**NDUFB9 (NADH dehydrogenase [ubiquinone] 1 beta subcomplex subunit 9) in Felis catus**

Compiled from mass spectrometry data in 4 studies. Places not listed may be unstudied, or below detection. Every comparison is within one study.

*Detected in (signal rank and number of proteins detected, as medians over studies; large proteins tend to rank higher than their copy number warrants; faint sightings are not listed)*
skeletal muscle — no. 280 of 2100 (1 study)
heart — no. 290 of 530 (1 study)
renal medulla — no. 790 of 2400 (1 study)
oocytes — no. 1200 of 3200 (1 study)
renal cortex — no. 1300 of 2600 (1 study)